Title: GOLD domain-containing protein (TMED10), Felis catus [A0ABI7YFN7]

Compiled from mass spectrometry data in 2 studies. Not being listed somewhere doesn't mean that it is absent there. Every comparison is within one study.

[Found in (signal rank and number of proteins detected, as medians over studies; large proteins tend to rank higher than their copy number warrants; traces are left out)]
oocytes [#240 of 3200 (1 study)]
renal medulla [#870 of 2400 (1 study)]
renal cortex [#1000 of 2600 (1 study)]